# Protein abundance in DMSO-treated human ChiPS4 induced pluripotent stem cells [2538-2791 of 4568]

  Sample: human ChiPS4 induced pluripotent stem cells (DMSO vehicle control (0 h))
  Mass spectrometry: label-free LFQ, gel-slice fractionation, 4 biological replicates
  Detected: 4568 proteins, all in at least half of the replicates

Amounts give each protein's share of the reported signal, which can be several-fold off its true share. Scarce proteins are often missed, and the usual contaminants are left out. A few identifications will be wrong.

| symbol | accession | protein name | amount (ppm) |
| --- | --- | --- | --- |
| UBL7 | Q96S82 | Ubiquitin-like protein 7 | 27 |
| CDKAL1 | Q5VV42 | Threonylcarbamoyladenosine tRNA methylthiotransferase | 26 |
| RBX1 | P62877 | E3 ubiquitin-protein ligase RBX1 | 26 |
| TP53RK | Q96S44 | EKC/KEOPS complex subunit TP53RK | 26 |
| USP19 | E7ESU0 | Ubiquitin carboxyl-terminal hydrolase | 26 |
| DKFZp686J1372 | Q5HYB6 | Epididymis luminal protein 189 | 26 |
| RAB9A | P51151 | Ras-related protein Rab-9A | 26 |
| ECHDC1 | Q9NTX5 | Ethylmalonyl-CoA decarboxylase | 26 |
| MAGI1 | Q96QZ7 | Membrane-associated guanylate kinase, WW and PDZ domain-containing protein 1 | 26 |
| INTS3 | Q68E01 | Integrator complex subunit 3 | 26 |
| ARIH2 | O95376 | E3 ubiquitin-protein ligase ARIH2 | 26 |
| STX7 | O15400 | Syntaxin-7 | 26 |
| CNOT3 | O75175 | CCR4-NOT transcription complex subunit 3 | 26 |
| FBLIM1 | Q8WUP2 | Filamin-binding LIM protein 1 | 26 |
| GM2A | P17900 | Ganglioside GM2 activator | 26 |
| MRPL14 | Q6P1L8 | Large ribosomal subunit protein uL14m | 26 |
| CDC23 | Q9UJX2 | Cell division cycle protein 23 homolog | 26 |
| HGS | O14964 | Hepatocyte growth factor-regulated tyrosine kinase substrate | 26 |
| DPH5 | Q9H2P9 | Diphthine methyl ester synthase | 26 |
| NOM1 | Q5C9Z4 | Nucleolar MIF4G domain-containing protein 1 | 26 |
| ZMYM3 | Q14202 | Zinc finger MYM-type protein 3 | 26 |
| RTCA | O00442 | RNA 3'-terminal phosphate cyclase | 26 |
| HSDL2 | Q6YN16 | Hydroxysteroid dehydrogenase-like protein 2 | 26 |
| SKA3 | Q8IX90 | Spindle and kinetochore-associated protein 3 | 26 |
| TBCC | Q15814 | Tubulin-specific chaperone C | 26 |
| PIP4K2C | Q8TBX8 | Phosphatidylinositol 5-phosphate 4-kinase type-2 gamma | 26 |
| TXNDC9 | O14530 | Thioredoxin domain-containing protein 9 | 26 |
| LEMD3 | Q9Y2U8 | Inner nuclear membrane protein Man1 | 26 |
| DNAAF10 | Q96MX6 | Dynein axonemal assembly factor 10 | 26 |
| ABI2 | Q9NYB9 | Abl interactor 2 | 26 |
| XAB2 | Q9HCS7 | Pre-mRNA-splicing factor SYF1 | 26 |
| ACAA1 | P09110 | 3-ketoacyl-CoA thiolase, peroxisomal | 26 |
| ARF6 | P62330 | ADP-ribosylation factor 6 | 26 |
| TDRP | Q86YL5 | Testis development-related protein | 26 |
| PSMG2 | Q969U7 | Proteasome assembly chaperone 2 | 26 |
| SYNJ2BP | P57105 | Synaptojanin-2-binding protein | 26 |
| PDK3 | Q15120 | [Pyruvate dehydrogenase (acetyl-transferring)] kinase isozyme 3, mitochondrial | 26 |
| ADPRS | Q9NX46 | ADP-ribosylhydrolase ARH3 | 26 |
| MARK2 | Q7KZI7 | Serine/threonine-protein kinase MARK2 | 25 |
| SMG1 | Q96Q15 | Serine/threonine-protein kinase SMG1 | 25 |
| AIDA | Q96BJ3 | Axin interactor, dorsalization-associated protein | 25 |
| NIT1 | Q86X76 | Deaminated glutathione amidase | 25 |
| GGA2 | Q9UJY4 | ADP-ribosylation factor-binding protein GGA2 | 25 |
| WASL | O00401 | Actin nucleation-promoting factor WASL | 25 |
| DLG3 | Q92796 | Disks large homolog 3 | 25 |
| NUSAP1 | Q9BXS6 | Nucleolar and spindle-associated protein 1 | 25 |
| EHD4 | Q9H223 | EH domain-containing protein 4 | 25 |
| ANKZF1 | Q9H8Y5 | tRNA endonuclease ANKZF1 | 25 |
| SORT1 | Q99523 | Sortilin | 25 |
| PIGT | Q969N2 | GPI-anchor transamidase component PIGT | 25 |
| AAK1 | Q2M2I8 | AP2-associated protein kinase 1 | 25 |
| TDP2 | O95551 | Tyrosyl-DNA phosphodiesterase 2 | 25 |
| NIP7 | Q9Y221 | 60S ribosome subunit biogenesis protein NIP7 homolog | 25 |
| VWA8 | A3KMH1 | von Willebrand factor A domain-containing protein 8 | 25 |
| MED1 | Q15648 | Mediator of RNA polymerase II transcription subunit 1 | 25 |
| PTK2 | Q05397 | Focal adhesion kinase 1 | 25 |
| HAX1 | O00165 | HCLS1-associated protein X-1 | 25 |
| TAB1 | Q15750 | TGF-beta-activated kinase 1 and MAP3K7-binding protein 1 | 25 |
| TMED2 | Q15363 | Transmembrane emp24 domain-containing protein 2 | 25 |
| BABAM2 | Q9NXR7 | BRISC and BRCA1-A complex member 2 | 25 |
| TYMS | P04818 | Thymidylate synthase | 25 |
| SAP30BP | Q9UHR5 | SAP30-binding protein | 25 |
| ILVBL | A1L0T0 | 2-hydroxyacyl-CoA lyase 2 | 25 |
| FLVCR1 | Q9Y5Y0 | Choline/ethanolamine transporter FLVCR1 | 25 |
| MEST | Q5EB52 | Mesoderm-specific transcript homolog protein | 25 |
| ERAL1 | O75616 | GTPase Era, mitochondrial | 25 |
| VPS33A | Q96AX1 | Vacuolar protein sorting-associated protein 33A | 25 |
| FTO | Q9C0B1 | Alpha-ketoglutarate-dependent dioxygenase FTO | 25 |
| RABGGTB | P53611 | Geranylgeranyl transferase type-2 subunit beta | 25 |
| NDUFB5 | O43674 | NADH dehydrogenase [ubiquinone] 1 beta subcomplex subunit 5, mitochondrial | 25 |
| EMC3 | Q9P0I2 | ER membrane protein complex subunit 3 | 25 |
| PPM1A | P35813 | Protein phosphatase 1A | 25 |
| ALMS1 | Q8TCU4 | Centrosome-associated protein ALMS1 | 25 |
| RAP2B | P61225 | Ras-related protein Rap-2b | 25 |
| NCBP2 | P52298 | Nuclear cap-binding protein subunit 2 | 25 |
| YTHDF1 | Q9BYJ9 | YTH domain-containing family protein 1 | 25 |
| FKBP11 | Q9NYL4 | Peptidyl-prolyl cis-trans isomerase FKBP11 | 25 |
| SCAF11 | Q99590 | Protein SCAF11 | 25 |
| TMSB4X | P62328 | Thymosin beta-4 | 25 |
| ATM | Q13315 | Serine-protein kinase ATM | 25 |
| PAAF1 | Q9BRP4 | Proteasomal ATPase-associated factor 1 | 25 |
| SHMT1 | P34896 | Serine hydroxymethyltransferase, cytosolic | 25 |
| GPKOW | Q92917 | G-patch domain and KOW motifs-containing protein | 25 |
| HEATR6 | Q6AI08 | HEAT repeat-containing protein 6 | 25 |
| PAPSS2 | O95340 | Bifunctional 3'-phosphoadenosine 5'-phosphosulfate synthase 2 | 25 |
| CTBP1 | Q13363 | C-terminal-binding protein 1 | 24 |
| ZNG1A/ZNG1E/ZNG1C/… | Q9BRT8 | Zinc-regulated GTPase metalloprotein activator 1A | 24 |
| LSM7 | Q9UK45 | U6 snRNA-associated Sm-like protein LSm7 | 24 |
| OSTF1 | Q92882 | Osteoclast-stimulating factor 1 | 24 |
| UGT8 | Q16880 | 2-hydroxyacylsphingosine 1-beta-galactosyltransferase | 24 |
| NVL | O15381 | Nuclear valosin-containing protein-like | 24 |
| VPS45 | Q9NRW7 | Vacuolar protein sorting-associated protein 45 | 24 |
| LAMTOR3 | Q9UHA4 | Ragulator complex protein LAMTOR3 | 24 |
| ADAM10 | O14672 | Disintegrin and metalloproteinase domain-containing protein 10 | 24 |
| EPB41L5 | Q9HCM4 | Band 4.1-like protein 5 | 24 |
| HEBP2 | Q9Y5Z4 | Heme-binding protein 2 | 24 |
| NCAPD3 | P42695 | Condensin-2 complex subunit D3 | 24 |
| URB2 | Q14146 | Unhealthy ribosome biogenesis protein 2 homolog | 24 |
| SDAD1 | Q9NVU7 | Protein SDA1 homolog | 24 |
| RTN4IP1 | Q8WWV3 | NAD(P)H oxidoreductase RTN4IP1, mitochondrial | 24 |
| STX8 | Q9UNK0 | Syntaxin-8 | 24 |
| SLC6A6 | P31641 | Sodium- and chloride-dependent taurine transporter | 24 |
| CDC20 | Q12834 | Cell division cycle protein 20 homolog | 24 |
| CDCA7L | Q96GN5 | Cell division cycle-associated 7-like protein | 24 |
| COX15 | Q7KZN9 | Heme A synthase COX15 | 24 |
| NDUFA6 | P56556 | NADH dehydrogenase [ubiquinone] 1 alpha subcomplex subunit 6 | 24 |
| NFU1 | Q9UMS0 | NFU1 iron-sulfur cluster scaffold homolog, mitochondrial | 24 |
| MRPS28 | Q9Y2Q9 | Small ribosomal subunit protein bS1m | 24 |
| TRAPPC8 | Q9Y2L5 | Trafficking protein particle complex subunit 8 | 24 |
| PKP2 | Q99959 | Plakophilin-2 | 24 |
| UFSP2 | Q9NUQ7 | Ufm1-specific protease 2 | 24 |
| DHX8 | Q14562 | ATP-dependent RNA helicase DHX8 | 24 |
| DYNLL1 | P63167 | Dynein light chain 1, cytoplasmic | 24 |
| DCXR | Q7Z4W1 | L-xylulose reductase | 24 |
| LANCL1 | O43813 | Glutathione S-transferase LANCL1 | 24 |
| TTF2 | Q9UNY4 | Transcription termination factor 2 | 24 |
| CDCA2 | Q69YH5 | Cell division cycle-associated protein 2 | 24 |
| UBE2L6 | O14933 | Ubiquitin/ISG15-conjugating enzyme E2 L6 | 24 |
| HSP90AB4P | Q58FF6 | Putative heat shock protein HSP 90-beta 4 | 24 |
| WDR74 | Q6RFH5 | WD repeat-containing protein 74 | 24 |
| TFB1M | Q8WVM0 | Dimethyladenosine transferase 1, mitochondrial | 24 |
| RPL37A | P61513 | Large ribosomal subunit protein eL43 | 24 |
| SORBS3 | O60504 | Vinexin | 24 |
| ARHGEF7 | Q14155 | Rho guanine nucleotide exchange factor 7 | 24 |
| MRPL46 | Q9H2W6 | Large ribosomal subunit protein mL46 | 24 |
| LEO1 | Q8WVC0 | RNA polymerase-associated protein LEO1 | 24 |
| TRMT6 | Q9UJA5 | tRNA (adenine(58)-N(1))-methyltransferase non-catalytic subunit TRM6 | 24 |
| TIGAR | Q9NQ88 | Fructose-2,6-bisphosphatase TIGAR | 24 |
| GOLPH3L | Q9H4A5 | Golgi phosphoprotein 3-like | 24 |
| GOLT1B | Q9Y3E0 | Vesicle transport protein GOT1B | 24 |
| GPX8 | Q8TED1 | Probable glutathione peroxidase 8 | 24 |
| ADK | P55263 | Adenosine kinase | 24 |
| NDC80 | O14777 | Kinetochore protein NDC80 homolog | 24 |
| RELCH | Q9P260 | RAB11-binding protein RELCH | 24 |
| RBPJ | Q06330 | Recombining binding protein suppressor of hairless | 24 |
| FAF1 | Q9UNN5 | FAS-associated factor 1 | 24 |
| MORF4L2 | Q15014 | Mortality factor 4-like protein 2 | 24 |
| RTKN | Q9BST9 | Rhotekin | 24 |
| USP11 | G5E9A6 | Ubiquitin carboxyl-terminal hydrolase | 24 |
| CROCC | Q5TZA2 | Rootletin | 24 |
| MLLT11 | Q13015 | Protein AF1q | 24 |
| ADD3 | Q9UEY8 | Gamma-adducin | 24 |
| RAB3D | O95716 | Ras-related protein Rab-3D | 24 |
| FOCAD | Q5VW36 | Focadhesin | 24 |
| OSBPL10 | Q9BXB5 | Oxysterol-binding protein-related protein 10 | 23 |
| PDIA5 | Q14554 | Protein disulfide-isomerase A5 | 23 |
| UBXN4 | Q92575 | UBX domain-containing protein 4 | 23 |
| TIPRL | O75663 | TIP41-like protein | 23 |
| MIX23 | Q4VC31 | Protein MIX23 | 23 |
| COL1A1 | P02452 | Collagen alpha-1(I) chain | 23 |
| MRPS26 | Q9BYN8 | Small ribosomal subunit protein mS26 | 23 |
| UPF3B | Q9BZI7 | Regulator of nonsense transcripts 3B | 23 |
| AURKA | O14965 | Aurora kinase A | 23 |
| HERC2 | O95714 | E3 ubiquitin-protein ligase HERC2 | 23 |
| DNAJC17 | Q9NVM6 | DnaJ homolog subfamily C member 17 | 23 |
| ERC1 | Q8IUD2 | ELKS/Rab6-interacting/CAST family member 1 | 23 |
| JPT2 | Q9H910 | Jupiter microtubule associated homolog 2 | 23 |
| FASTKD2 | Q9NYY8 | FAST kinase domain-containing protein 2, mitochondrial | 23 |
| CCDC86 | Q9H6F5 | Coiled-coil domain-containing protein 86 | 23 |
| PAK4 | O96013 | Serine/threonine-protein kinase PAK 4 | 23 |
| CHTF18 | Q8WVB6 | Chromosome transmission fidelity protein 18 homolog | 23 |
| NUDT16L1 | Q9BRJ7 | Tudor-interacting repair regulator protein | 23 |
| ALKBH5 | Q6P6C2 | RNA demethylase ALKBH5 | 23 |
| CSRP1 | P21291 | Cysteine and glycine-rich protein 1 | 23 |
| PRRC1 | Q96M27 | Protein PRRC1 | 23 |
| FAM136A | Q96C01 | Protein FAM136A | 23 |
| GINS3 | Q9BRX5 | DNA replication complex GINS protein PSF3 | 23 |
| PLPBP | O94903 | Pyridoxal phosphate homeostasis protein | 23 |
| CMSS1 | Q9BQ75 | Protein CMSS1 | 23 |
| DNPEP | Q9ULA0 | Aspartyl aminopeptidase | 23 |
| CDIPT | O14735 | CDP-diacylglycerol--inositol 3-phosphatidyltransferase | 23 |
| CSK | P41240 | Tyrosine-protein kinase CSK | 23 |
| PHF6 | Q8IWS0 | PHD finger protein 6 | 23 |
| ECT2 | Q9H8V3 | Protein ECT2 | 23 |
| NAV1 | Q8NEY1 | Neuron navigator 1 | 23 |
| PLAAT3 | P53816 | Phospholipase A and acyltransferase 3 | 22 |
| MRPL22 | Q9NWU5 | Large ribosomal subunit protein uL22m | 22 |
| SCAMP3 | O14828 | Secretory carrier-associated membrane protein 3 | 22 |
| AFG2A | Q8NB90 | ATPase family gene 2 protein homolog A | 22 |
| HIGD2A | Q9BW72 | HIG1 domain family member 2A, mitochondrial | 22 |
| ANAPC7 | Q9UJX3 | Anaphase-promoting complex subunit 7 | 22 |
| ARHGEF16 | Q5VV41 | Rho guanine nucleotide exchange factor 16 | 22 |
| ERGIC1 | Q969X5 | Endoplasmic reticulum-Golgi intermediate compartment protein 1 | 22 |
| NDUFA12 | Q9UI09 | NADH dehydrogenase [ubiquinone] 1 alpha subcomplex subunit 12 | 22 |
| KIDINS220 | Q9ULH0 | Kinase D-interacting substrate of 220 kDa | 22 |
| GHITM | Q9H3K2 | Growth hormone-inducible transmembrane protein | 22 |
| UBE2E2 | Q96LR5 | Ubiquitin-conjugating enzyme E2 E2 | 22 |
| NCK1 | P16333 | SH2/SH3 adapter protein NCK1 | 22 |
| STAM | Q92783 | Signal transducing adapter molecule 1 | 22 |
| GABARAP/GABARAPL1 | O95166 | Gamma-aminobutyric acid receptor-associated protein | 22 |
| PRKAR1A | P10644 | cAMP-dependent protein kinase type I-alpha regulatory subunit | 22 |
| EBP | Q15125 | 3-beta-hydroxysteroid-Delta(8),Delta(7)-isomerase | 22 |
| PPAN | Q9NQ55 | Suppressor of SWI4 1 homolog | 22 |
| TRAPPC3 | O43617 | Trafficking protein particle complex subunit 3 | 22 |
| STX5 | Q13190 | Syntaxin-5 | 22 |
| ARPC1B | O15143 | Actin-related protein 2/3 complex subunit 1B | 22 |
| BASP1 | P80723 | Brain acid soluble protein 1 | 22 |
| PALM2AKAP2 | Q9Y2D5 | PALM2-AKAP2 fusion protein | 22 |
| PHAX | Q9H814 | Phosphorylated adapter RNA export protein | 22 |
| LEMD2 | Q8NC56 | LEM domain-containing protein 2 | 22 |
| ANKFY1 | Q9P2R3 | Rabankyrin-5 | 22 |
| EARS2 | Q5JPH6 | Nondiscriminating glutamyl-tRNA synthetase EARS2, mitochondrial | 22 |
| ZC3H13 | Q5T200 | Zinc finger CCCH domain-containing protein 13 | 22 |
| EDC3 | Q96F86 | Enhancer of mRNA-decapping protein 3 | 22 |
| LSM12 | Q3MHD2 | Protein LSM12 | 22 |
| ATP6V0D1 | P61421 | V-type proton ATPase subunit d 1 | 22 |
| SYPL1 | C9JYN0 | Synaptophysin like 1 | 22 |
| MYEF2 | Q9P2K5 | Myelin expression factor 2 | 22 |
| CDK5 | Q00535 | Cyclin-dependent kinase 5 | 22 |
| MAIP1 | Q8WWC4 | m-AAA protease-interacting protein 1, mitochondrial | 22 |
| ATP13A1 | Q9HD20 | Endoplasmic reticulum transmembrane helix translocase | 22 |
| CD9 | P21926 | CD9 antigen | 22 |
| STRN3 | Q13033 | Striatin-3 | 22 |
| RAD23A | P54725 | UV excision repair protein RAD23 homolog A | 22 |
| DNAJC19 | Q96DA6 | Mitochondrial import inner membrane translocase subunit TIM14 | 22 |
| EIF2B3 | Q9NR50 | Translation initiation factor eIF2B subunit gamma | 22 |
| NUDT4 | Q9NZJ9 | Diphosphoinositol polyphosphate phosphohydrolase 2 | 22 |
| CYB5R2 | Q6BCY4 | NADH-cytochrome b5 reductase 2 | 22 |
| PCSK9 | Q8NBP7 | Proprotein convertase subtilisin/kexin type 9 | 21 |
| AGTPBP1 | Q9UPW5 | Cytosolic carboxypeptidase 1 | 21 |
| JPT1 | Q9UK76 | Jupiter microtubule associated homolog 1 | 21 |
| KRR1 | Q13601 | KRR1 small subunit processome component homolog | 21 |
| BUD31 | P41223 | Protein BUD31 homolog | 21 |
| MICU2 | Q8IYU8 | Calcium uptake protein 2, mitochondrial | 21 |
| EP400 | Q96L91 | E1A-binding protein p400 | 21 |
| CRYBG1 | Q9Y4K1 | Beta/gamma crystallin domain-containing protein 1 | 21 |
| CBR3 | O75828 | Carbonyl reductase [NADPH] 3 | 21 |
| PREB | Q9HCU5 | Guanine nucleotide-exchange factor SEC12 | 21 |
| COMMD9 | Q9P000 | COMM domain-containing protein 9 | 21 |
| TSTD1 | Q8NFU3 | Thiosulfate:glutathione sulfurtransferase | 21 |
| RAB8A | P61006 | Ras-related protein Rab-8A | 21 |
| GALM | Q96C23 | Galactose mutarotase | 21 |
| USP32 | Q8NFA0 | Ubiquitin carboxyl-terminal hydrolase 32 | 21 |
| RALGAPB | Q86X10 | Ral GTPase-activating protein subunit beta | 21 |
| CHMP1A | Q9HD42 | Charged multivesicular body protein 1a | 21 |
| DCLK1 | O15075 | Serine/threonine-protein kinase DCLK1 | 21 |
| MRPL40 | Q9NQ50 | Large ribosomal subunit protein mL40 | 21 |
| DHRS7 | Q9Y394 | Dehydrogenase/reductase SDR family member 7 | 21 |
| CNOT7 | Q9UIV1 | CCR4-NOT transcription complex subunit 7 | 21 |
| GMNN | O75496 | Geminin | 21 |
| ESF1 | Q9H501 | ESF1 homolog | 21 |
| FABP3 | P05413 | Fatty acid-binding protein, heart | 21 |
| TNPO2 | O14787 | Transportin-2 | 21 |
| BAZ2A | Q9UIF9 | Bromodomain adjacent to zinc finger domain protein 2A | 21 |
| TTI1 | O43156 | TELO2-interacting protein 1 homolog | 21 |
| TIMM17A | Q99595 | Mitochondrial import inner membrane translocase subunit Tim17-A | 21 |
| BCKDK | O14874 | Branched-chain alpha-ketoacid dehydrogenase kinase | 21 |
| RIOK2 | Q9BVS4 | Serine/threonine-protein kinase RIO2 | 21 |
| HMGN3 | Q15651 | High mobility group nucleosome-binding domain-containing protein 3 | 21 |
| BABAM1 | Q9NWV8 | BRISC and BRCA1-A complex member 1 | 21 |
| WDR26 | Q9H7D7 | WD repeat-containing protein 26 | 21 |
| NUDCD2 | Q8WVJ2 | NudC domain-containing protein 2 | 21 |
| NDUFB11 | Q9NX14 | NADH dehydrogenase [ubiquinone] 1 beta subcomplex subunit 11, mitochondrial | 21 |
| ZNHIT2 | Q9UHR6 | Zinc finger HIT domain-containing protein 2 | 21 |